LARS2 – leucine--tRNA ligase in Sus scrofa

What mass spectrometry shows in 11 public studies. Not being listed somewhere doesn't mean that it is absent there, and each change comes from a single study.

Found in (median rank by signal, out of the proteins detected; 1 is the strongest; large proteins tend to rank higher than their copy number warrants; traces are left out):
- longissimus dorsi muscle; #1100 of 5100 (1 study)
- anterior pituitary cells; #1200 of 6400 (1 study)
- granulosa cells; #1500 of 3100 (1 study)
- cecum; #1600 of 3500 (1 study)
- left atrium; #2000 of 5200 (1 study)
- right ventricle; #2100 of 5000 (1 study)
- kidney; #1800 of 3300 (1 study)
- right atrium; #2300 of 5200 (1 study)
- left ventricle; #2300 of 5000 (1 study)
- liver; #2500 of 5600 (1 study)
- pituitary gland; #2700 of 6400 (1 study)
- pancreatic ductal organoids; #3500 of 8300 (1 study)
- heart left ventricle; #2400 of 3500 (1 study)
- caudate nucleus; #3300 of 5100 (1 study)